**Mytilus galloprovincialis MGAL_10B026869, Elongation factor 2**

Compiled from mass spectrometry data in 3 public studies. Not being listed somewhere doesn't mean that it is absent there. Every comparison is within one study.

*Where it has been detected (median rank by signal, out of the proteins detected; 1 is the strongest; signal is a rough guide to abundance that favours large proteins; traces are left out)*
oocytes [#26 of 2700 (1 study)]
gill [#32 of 3600 (1 study)]
hemocytes [#22 of 1100 (1 study)]